# Protein differences between human HT-29 colon cancer cells and iPSCs [1-495 of 4462]

HT-29 is a female colorectal adenocarcinoma line with intestinal epithelial features, grown in serum-containing RPMI. It is compared with human induced pluripotent stem cells (line hi12), which were reprogrammed from male foreskin fibroblasts and kept on laminin-521 in defined stem cell medium.

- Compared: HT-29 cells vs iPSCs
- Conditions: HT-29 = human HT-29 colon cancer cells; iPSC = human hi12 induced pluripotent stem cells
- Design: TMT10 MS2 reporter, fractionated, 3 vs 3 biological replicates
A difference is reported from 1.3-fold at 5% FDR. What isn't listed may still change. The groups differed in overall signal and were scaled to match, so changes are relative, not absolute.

Of 7371 proteins tested, 2263 were higher and 2199 lower in “HT-29” than in “iPSC”.

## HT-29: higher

| symbol | fold change | consistent replicates |
| --- | --- | --- |
| S100P | 320x | 3/3 |
| TSPAN8 | 130x | 3/3 |
| CALML4 | 57x | 3/3 |
| TRIM31 | 57x | 3/3 |
| MUC13 | 49x | 3/3 |
| MBNL2 | 45x | 3/3 |
| TFPI | 41x | 3/3 |
| CRIP1 | 32x | 3/3 |
| AGR3 | 30x | 3/3 |
| KLK6 | 30x | 3/3 |
| CHCHD2/CHCHD2P9 | 29x | 3/3 |
| BCAS1 | 29x | 3/3 |
| S100A4 | 28x | 3/3 |
| EFNB1 | 27x | 3/3 |
| ANXA13 | 27x | 3/3 |
| FBP1 | 25x | 3/3 |
| AREG | 25x | 3/3 |
| CLIC3 | 24x | 3/3 |
| COL6A3 | 24x | 3/3 |
| ALDH1A1 | 24x | 3/3 |
| LGALS9/LGALS9C/LGALS9B | 24x | 3/3 |
| NPNT | 24x | 3/3 |
| SCEL | 23x | 3/3 |
| LYZ | 23x | 3/3 |
| KRT20 | 22x | 3/3 |
| GPX2 | 22x | 3/3 |
| ZNF703 | 22x | 3/3 |
| LGALS4 | 21x | 3/3 |
| MUC5AC | 21x | 3/3 |
| TPPP3 | 21x | 3/3 |
| KLK10 | 21x | 3/3 |
| AKR1B10 | 20x | 3/3 |
| SH3KBP1 | 20x | 3/3 |
| SLC67A1 | 19x | 3/3 |
| SNCG | 19x | 3/3 |
| H2BC9/H2BC18 | 19x | 3/3 |
| NR2F2/NR2F1 | 19x | 3/3 |
| SEMA3C | 18x | 3/3 |
| TRIM29 | 18x | 3/3 |
| ABCC3 | 18x | 3/3 |
| AGR2 | 18x | 3/3 |
| GCNT3 | 18x | 3/3 |
| CCDC9B | 18x | 3/3 |
| ACSL5 | 17x | 3/3 |
| ACSS1 | 17x | 3/3 |
| ANXA4 | 17x | 3/3 |
| CALB2 | 17x | 3/3 |
| GPD1 | 17x | 3/3 |
| WLS | 17x | 3/3 |
| IGFBP5 | 17x | 3/3 |
| MISP | 16x | 3/3 |
| INPP1 | 16x | 3/3 |
| SULT2B1 | 15x | 3/3 |
| CLDN3 | 15x | 3/3 |
| SERPINB5 | 15x | 3/3 |
| GDA | 15x | 3/3 |
| GIPC2 | 15x | 3/3 |
| INPP5D | 15x | 3/3 |
| SETD7 | 14x | 3/3 |
| ZNF800 | 14x | 3/3 |
| DKK1 | 14x | 3/3 |
| TPD52L1 | 14x | 3/3 |
| DPEP1 | 14x | 3/3 |
| ITGB4 | 13x | 3/3 |
| EPS8L1 | 13x | 3/3 |
| MVP | 13x | 3/3 |
| KRT18 | 13x | 3/3 |
| TXNRD2 | 13x | 3/3 |
| TP53 | 13x | 3/3 |
| LGALS3 | 12x | 3/3 |
| CD44 | 12x | 3/3 |
| GDF15 | 12x | 3/3 |
| LY75 | 12x | 3/3 |
| ST14 | 12x | 3/3 |
| RNF128 | 12x | 3/3 |
| S100A14 | 12x | 3/3 |
| MECOM | 11x | 3/3 |
| CD151 | 11x | 3/3 |
| EPS8L3 | 11x | 3/3 |
| CA9 | 11x | 3/3 |
| GSTT1 | 11x | 3/3 |
| NCEH1 | 11x | 3/3 |
| CARD9 | 11x | 3/3 |
| POF1B | 11x | 3/3 |
| DCN | 11x | 3/3 |
| CRIP2 | 11x | 3/3 |
| LPCAT2 | 11x | 3/3 |
| LGALS3BP | 11x | 3/3 |
| ATP6V1B1 | 11x | 3/3 |
| KLF5 | 11x | 3/3 |
| TGM2 | 10x | 3/3 |
| GPAT3 | 10x | 3/3 |
| CRYBG2 | 10x | 3/3 |
| MBNL1 | 10x | 3/3 |
| AHNAK | 10x | 3/3 |
| PDZK1 | 10x | 3/3 |
| VPS37B | 10x | 3/3 |
| BGN | 10x | 3/3 |
| CST3 | 9.9x | 3/3 |
| ATG4C | 9.9x | 3/3 |
| HKDC1 | 9.9x | 3/3 |
| FABP1 | 9.8x | 3/3 |
| NQO1 | 9.7x | 3/3 |
| TRIM16 | 9.7x | 3/3 |
| TNS4 | 9.7x | 3/3 |
| SERPINB1 | 9.6x | 3/3 |
| AKR1C1/AKR1C4 | 9.5x | 3/3 |
| DNM1 | 9.5x | 3/3 |
| GPRC5A | 9.5x | 3/3 |
| STARD10 | 9.3x | 3/3 |
| MYH14 | 9x | 3/3 |
| EPS8 | 8.9x | 3/3 |
| UNC13D | 8.9x | 3/3 |
| SAMD9 | 8.9x | 3/3 |
| LMNA | 8.8x | 3/3 |
| LTBR | 8.8x | 3/3 |
| ST3GAL1 | 8.8x | 3/3 |
| ATP9A | 8.8x | 3/3 |
| ARHGAP29 | 8.8x | 3/3 |
| RDH10 | 8.7x | 3/3 |
| PKP3 | 8.6x | 3/3 |
| NCR3LG1 | 8.6x | 3/3 |
| CAMK2D | 8.5x | 3/3 |
| MICALL2 | 8.5x | 3/3 |
| MLLT6 | 8.5x | 3/3 |
| TRADD | 8.4x | 3/3 |
| ASAP2 | 8.4x | 3/3 |
| GSTK1 | 8.4x | 3/3 |
| SLC12A2 | 8.4x | 3/3 |
| EPHB1 | 8.4x | 3/3 |
| MBD2 | 8.1x | 3/3 |
| TINAGL1 | 8.1x | 3/3 |
| CASP7 | 8.1x | 3/3 |
| DPP4 | 8x | 3/3 |
| CAPS | 7.9x | 3/3 |
| MICAL2 | 7.9x | 3/3 |
| KRT8 | 7.9x | 3/3 |
| H1-0 | 7.8x | 3/3 |
| CBX4 | 7.7x | 3/3 |
| NRGN | 7.6x | 3/3 |
| TPPP | 7.6x | 3/3 |
| MLLT3 | 7.5x | 3/3 |
| PHLDA2 | 7.5x | 3/3 |
| COMT | 7.5x | 3/3 |
| AKR1C3 | 7.4x | 3/3 |
| VIL1 | 7.3x | 3/3 |
| TANK | 7.3x | 3/3 |
| MACROD1 | 7.3x | 3/3 |
| SFN | 7.3x | 3/3 |
| NFIA | 7.3x | 3/3 |
| MST1R | 7.2x | 3/3 |
| NT5E | 7.2x | 3/3 |
| ATP8B1 | 7.2x | 3/3 |
| SCRN3 | 7x | 3/3 |
| ITGA1 | 6.9x | 3/3 |
| MYRF | 6.9x | 3/3 |
| SPINT2 | 6.8x | 3/3 |
| ANXA9 | 6.8x | 3/3 |
| GALNT14 | 6.8x | 3/3 |
| SARG | 6.8x | 3/3 |
| AHR | 6.7x | 3/3 |
| EHBP1L1 | 6.7x | 3/3 |
| ACSM3 | 6.7x | 3/3 |
| VSIR | 6.7x | 3/3 |
| SQOR | 6.7x | 3/3 |
| RALB | 6.6x | 3/3 |
| S100A11 | 6.6x | 3/3 |
| TAPT1 | 6.6x | 3/3 |
| S100A10 | 6.6x | 3/3 |
| ENDOD1 | 6.6x | 3/3 |
| B3GAT3 | 6.5x | 3/3 |
| ARHGAP18 | 6.5x | 3/3 |
| PRNP | 6.5x | 3/3 |
| ANXA10 | 6.5x | 3/3 |
| TACSTD2 | 6.4x | 3/3 |
| MAPK13 | 6.4x | 3/3 |
| EPB41L1 | 6.3x | 3/3 |
| COL17A1 | 6.3x | 3/3 |
| SLC1A1 | 6.3x | 3/3 |
| RAI1 | 6.3x | 3/3 |
| EML2 | 6.3x | 3/3 |
| SGK2 | 6.3x | 3/3 |
| UGT1A6/UGT1A8/UGT1A7/… | 6.3x | 3/3 |
| COBLL1 | 6.2x | 3/3 |
| RFX5 | 6.2x | 3/3 |
| GSN | 6.2x | 3/3 |
| SFXN3 | 6.2x | 3/3 |
| PCBD1 | 6.1x | 3/3 |
| VSIG10L | 6.1x | 3/3 |
| IMPDH1 | 6.1x | 3/3 |
| RASA4/RASA4B | 6.1x | 3/3 |
| RIPK3 | 6.1x | 3/3 |
| CPT1A | 6x | 3/3 |
| CTSH | 6x | 3/3 |
| FKBP9 | 6x | 3/3 |
| EVPL | 5.9x | 3/3 |
| PLD1 | 5.9x | 3/3 |
| ZNF148 | 5.9x | 3/3 |
| PURA | 5.9x | 3/3 |
| PLEC | 5.8x | 3/3 |
| SULF2 | 5.8x | 3/3 |
| AFTPH | 5.8x | 3/3 |
| ETHE1 | 5.8x | 3/3 |
| EPS8L2 | 5.8x | 3/3 |
| JUNB | 5.8x | 3/3 |
| ABHD14B | 5.7x | 3/3 |
| CBX8 | 5.7x | 3/3 |
| NFKBIB | 5.7x | 3/3 |
| EEF1A2 | 5.7x | 3/3 |
| PDE8A | 5.6x | 3/3 |
| NFIC | 5.6x | 3/3 |
| ATP7A | 5.6x | 3/3 |
| ZHX1 | 5.6x | 3/3 |
| DIAPH2 | 5.6x | 3/3 |
| G6PD | 5.6x | 3/3 |
| PVR | 5.6x | 3/3 |
| CDKN2A | 5.6x | 3/3 |
| SLITRK6 | 5.6x | 3/3 |
| MYOF | 5.6x | 3/3 |
| ITGA2 | 5.6x | 3/3 |
| SDHAF2 | 5.5x | 3/3 |
| SYK | 5.5x | 3/3 |
| GALNT3 | 5.5x | 3/3 |
| NMNAT1 | 5.5x | 3/3 |
| DGKH | 5.5x | 3/3 |
| CD59 | 5.5x | 3/3 |
| USP3 | 5.4x | 3/3 |
| PYGB | 5.4x | 3/3 |
| TNFAIP2 | 5.4x | 3/3 |
| EXPH5 | 5.4x | 3/3 |
| LIG4 | 5.4x | 3/3 |
| LRRC58 | 5.4x | 3/3 |
| ARHGDIB | 5.4x | 3/3 |
| SH3BGRL3 | 5.4x | 3/3 |
| CTSZ | 5.4x | 3/3 |
| LMO7 | 5.4x | 3/3 |
| HSDL2 | 5.4x | 3/3 |
| PLA2G4A | 5.3x | 3/3 |
| MAPRE3 | 5.3x | 3/3 |
| CCDC32 | 5.3x | 3/3 |

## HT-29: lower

| symbol | fold change | consistent replicates |
| --- | --- | --- |
| GAP43 | 71x | 3/3 |
| RPS4Y1 | 50x | 3/3 |
| HDGFL3 | 48x | 3/3 |
| MT1H/MT1HL1 | 40x | 3/3 |
| TUBB6 | 40x | 3/3 |
| PYGM | 39x | 3/3 |
| TMSB15B/TMSB15A | 39x | 2/2 |
| ACAP1 | 37x | 3/3 |
| GPM6B | 36x | 3/3 |
| RCOR2 | 35x | 3/3 |
| PRKCB | 35x | 3/3 |
| ZNF93 | 31x | 3/3 |
| RBP1 | 29x | 3/3 |
| VSNL1 | 28x | 3/3 |
| LIMD2 | 28x | 3/3 |
| SDC2 | 26x | 2/2 |
| SLC43A3 | 26x | 3/3 |
| SOX2 | 26x | 3/3 |
| SNCA | 25x | 3/3 |
| LPL | 25x | 3/3 |
| RUNX1T1/CBFA2T3 | 25x | 3/3 |
| SLC2A3/SLC2A14 | 25x | 3/3 |
| DPPA4 | 24x | 3/3 |
| DNM3 | 23x | 3/3 |
| CLDN6 | 23x | 3/3 |
| LIN28A | 22x | 3/3 |
| EPDR1 | 22x | 3/3 |
| LRAT | 21x | 2/2 |
| ZIC2 | 21x | 3/3 |
| KLRG2 | 21x | 3/3 |
| PNMA8A | 21x | 3/3 |
| CAMKV | 21x | 3/3 |
| SPARC | 21x | 3/3 |
| FGF2 | 20x | 3/3 |
| TCEAL8 | 19x | 2/2 |
| H1-1 | 19x | 3/3 |
| DNMT3B | 19x | 3/3 |
| TUBB2B | 19x | 3/3 |
| SAT2 | 19x | 2/2 |
| SPART | 18x | 3/3 |
| DDX3Y | 18x | 3/3 |
| FAM169A | 18x | 3/3 |
| SALL4 | 17x | 3/3 |
| AKR1B1 | 17x | 3/3 |
| RCN3 | 17x | 3/3 |
| BSCL2 | 17x | 3/3 |
| TRIM6 | 17x | 3/3 |
| ATP1A2 | 17x | 2/2 |
| HAPLN1 | 16x | 2/2 |
| HAPLN3 | 16x | 3/3 |
| ZNF423 | 16x | 3/3 |
| SALL1 | 16x | 3/3 |
| CECR2 | 15x | 3/3 |
| L1TD1 | 15x | 3/3 |
| RAB39B | 15x | 3/3 |
| PEG10 | 15x | 3/3 |
| LRRN1 | 15x | 3/3 |
| NES | 15x | 3/3 |
| AIF1L | 15x | 3/3 |
| CRABP1 | 15x | 3/3 |
| CBS | 14x | 3/3 |
| ZNF512B | 14x | 3/3 |
| AP1S2 | 14x | 3/3 |
| IGF2BP1 | 14x | 3/3 |
| PIPOX | 14x | 3/3 |
| PRDM14 | 14x | 3/3 |
| COL26A1 | 14x | 3/3 |
| ORM2/ORM1 | 14x | 3/3 |
| UCHL1 | 14x | 3/3 |
| EPB41L3 | 14x | 3/3 |
| LCK | 14x | 3/3 |
| FSTL1 | 13x | 3/3 |
| PLEKHG4B | 13x | 3/3 |
| NID1 | 13x | 3/3 |
| ALPL | 13x | 3/3 |
| ARMCX2 | 13x | 3/3 |
| FAM124A | 13x | 3/3 |
| FHL1 | 13x | 3/3 |
| PHC1 | 13x | 3/3 |
| CPVL | 13x | 3/3 |
| FBLN1 | 13x | 3/3 |
| PRKCQ | 13x | 3/3 |
| SSBP3 | 13x | 3/3 |
| FSD1 | 13x | 3/3 |
| MCC | 13x | 3/3 |
| TMEFF1 | 12x | 3/3 |
| TRIM22 | 12x | 3/3 |
| WWC3 | 12x | 2/2 |
| CSRP2 | 12x | 3/3 |
| OBSL1 | 12x | 3/3 |
| SLC7A8 | 12x | 3/3 |
| DPYSL3 | 12x | 3/3 |
| HLTF | 12x | 3/3 |
| CPS1 | 12x | 3/3 |
| FABP7 | 12x | 3/3 |
| CRMP1 | 12x | 3/3 |
| ELOVL5 | 12x | 3/3 |
| BDH2 | 12x | 3/3 |
| FERMT2 | 12x | 3/3 |
| ARAP3 | 12x | 3/3 |
| MYH10 | 12x | 3/3 |
| RAB3B | 12x | 3/3 |
| ARMCX1 | 12x | 3/3 |
| FREM2 | 11x | 3/3 |
| AASS | 11x | 3/3 |
| VWA5A | 11x | 3/3 |
| TRIM71 | 11x | 3/3 |
| GATM | 11x | 3/3 |
| ENPP1 | 11x | 3/3 |
| ATG10 | 11x | 3/3 |
| ISYNA1 | 11x | 3/3 |
| CALD1 | 11x | 3/3 |
| FDFT1 | 11x | 3/3 |
| LIN28B | 11x | 3/3 |
| BASP1 | 11x | 3/3 |
| ARHGAP4 | 11x | 3/3 |
| SOX3 | 11x | 3/3 |
| CTTNBP2 | 11x | 3/3 |
| MAP1B | 11x | 3/3 |
| APOE | 11x | 3/3 |
| VLDLR | 11x | 3/3 |
| CDH2 | 11x | 3/3 |
| RPL22L1 | 10x | 3/3 |
| QKI | 10x | 3/3 |
| LAMA1 | 10x | 3/3 |
| ARG2 | 10x | 3/3 |
| PCYT1B | 9.9x | 3/3 |
| WNK3 | 9.9x | 3/3 |
| VANGL2 | 9.9x | 3/3 |
| MRC2 | 9.8x | 3/3 |
| TCEAL3/TCEAL6 | 9.7x | 3/3 |
| ARHGEF10 | 9.7x | 3/3 |
| STOM | 9.6x | 3/3 |
| DNAJB5 | 9.6x | 3/3 |
| NLGN4X/NLGN4Y | 9.6x | 3/3 |
| RAB31 | 9.5x | 3/3 |
| MARK1 | 9.4x | 3/3 |
| PALM3 | 9.4x | 3/3 |
| VAT1L | 9.3x | 3/3 |
| SEPTIN3 | 9.3x | 3/3 |
| CCND2 | 9.3x | 2/2 |
| ARMCX4 | 9.2x | 3/3 |
| PRAF2 | 9.2x | 3/3 |
| POU5F1/POU5F1B | 9.2x | 3/3 |
| SALL2 | 9.2x | 3/3 |
| RAB6B | 9.1x | 3/3 |
| PLD2 | 9.1x | 2/2 |
| ZSCAN10 | 9.1x | 3/3 |
| BCAT1 | 9x | 3/3 |
| GDAP1 | 9x | 3/3 |
| CELF2 | 9x | 3/3 |
| GSTT2B/GSTT2 | 9x | 3/3 |
| PHLDB2 | 9x | 3/3 |
| RBPMS | 9x | 3/3 |
| GJA1 | 8.9x | 3/3 |
| AKAP12 | 8.9x | 3/3 |
| FZD7 | 8.8x | 3/3 |
| JAM3 | 8.6x | 3/3 |
| DCAF12L1/DCAF12L2 | 8.6x | 3/3 |
| FADS1 | 8.5x | 3/3 |
| PHYHIPL/PHYHIP | 8.5x | 3/3 |
| CDH3 | 8.5x | 3/3 |
| MOCS1 | 8.4x | 3/3 |
| NOTCH3 | 8.4x | 3/3 |
| MYL9 | 8.4x | 3/3 |
| DTNA | 8.4x | 3/3 |
| MAGED4 | 8.3x | 3/3 |
| TAGLN | 8.3x | 3/3 |
| ERG28 | 8.2x | 3/3 |
| GYG2 | 8.2x | 3/3 |
| DBN1 | 8.1x | 3/3 |
| HMGA2 | 8x | 3/3 |
| GPX8 | 8x | 3/3 |
| COL18A1 | 7.9x | 3/3 |
| PLXDC2 | 7.9x | 3/3 |
| FABP3 | 7.9x | 3/3 |
| RAB8B | 7.8x | 3/3 |
| GNB4 | 7.8x | 3/3 |
| KIF5C | 7.6x | 3/3 |
| SLC7A3 | 7.6x | 3/3 |
| NOVA1 | 7.6x | 3/3 |
| ARID3B | 7.6x | 3/3 |
| KHDRBS3 | 7.5x | 3/3 |
| ECI2 | 7.5x | 3/3 |
| SORBS1 | 7.4x | 3/3 |
| CD74 | 7.4x | 3/3 |
| VRTN | 7.4x | 3/3 |
| INA | 7.3x | 3/3 |
| COL14A1 | 7.3x | 3/3 |
| PTPRZ1 | 7.2x | 3/3 |
| GSPT2 | 7.2x | 3/3 |
| NLRP2 | 7.2x | 3/3 |
| SFRP2 | 7.2x | 3/3 |
| OLFML3 | 7.2x | 3/3 |
| GSTM4 | 7.2x | 3/3 |
| LAMB2 | 7.1x | 3/3 |
| GFPT2 | 7.1x | 3/3 |
| GLDC | 7.1x | 3/3 |
| HSPA2 | 7x | 3/3 |
| GPATCH2 | 7x | 3/3 |
| CNN3 | 7x | 3/3 |
| TSPYL5 | 7x | 3/3 |
| CNN1 | 7x | 3/3 |
| MT1X | 6.9x | 2/2 |
| HERC5 | 6.9x | 3/3 |
| THY1 | 6.8x | 3/3 |
| SLC39A14 | 6.8x | 3/3 |
| MFGE8 | 6.8x | 3/3 |
| RAB34 | 6.7x | 3/3 |
| CYB5R2 | 6.7x | 3/3 |
| TUBB2A | 6.7x | 3/3 |
| HLA-B | 6.7x | 3/3 |
| SV2A | 6.7x | 3/3 |
| LAMC1 | 6.7x | 3/3 |
| RESF1 | 6.6x | 3/3 |
| PRKAR2B | 6.6x | 3/3 |
| SEMA6A | 6.6x | 3/3 |
| GRIP1 | 6.6x | 3/3 |
| ZNF90 | 6.6x | 3/3 |
| SEPTIN6 | 6.5x | 3/3 |
| WWTR1 | 6.5x | 3/3 |
| ZC4H2 | 6.5x | 3/3 |
| MIPOL1 | 6.5x | 3/3 |
| QPRT | 6.5x | 3/3 |
| DPYSL2 | 6.5x | 3/3 |
| SHROOM2 | 6.5x | 3/3 |
| FSCN1 | 6.5x | 3/3 |
| GRAMD1A | 6.5x | 3/3 |
| CLU | 6.5x | 3/3 |
| SH3PXD2B | 6.4x | 3/3 |
| MEX3B | 6.4x | 3/3 |
| PCYOX1L | 6.3x | 3/3 |
| NAA38 | 6.3x | 3/3 |
| JARID2 | 6.3x | 3/3 |
| PCDHGB5 | 6.3x | 3/3 |
| GNA14 | 6.3x | 3/3 |
| PHGDH | 6.3x | 3/3 |
| PLCXD1 | 6.3x | 3/3 |
| ADD2 | 6.2x | 3/3 |
| VIM | 6.2x | 3/3 |

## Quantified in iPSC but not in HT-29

| symbol | replicates detected |
| --- | --- |
| SYT6 | 3/3 |
| SOX15 | 3/3 |
| RBPMS2 | 3/3 |
| TTC9 | 3/3 |
| PTGIS | 3/3 |
| NID2 | 3/3 |
| SH3GL3 | 3/3 |
| COL4A5 | 3/3 |
| TIAM1 | 3/3 |
| PIM2 | 3/3 |
| RFLNB | 3/3 |
| ZNF141/ZNF519/ZNF732 | 3/3 |
| CRYM | 3/3 |
| PPM1L | 3/3 |
| C14orf119 | 3/3 |

Proteins higher in HT-29 include intestinal epithelial markers such as keratin 20, galectin-4, mucin-13, mucin-5AC and AGR3. Proteins higher in the iPSCs include SOX2, LIN28A, DPPA4, claudin-6 and ZIC2. The Y-linked RPS4Y1 is much lower in HT-29 because that line is female.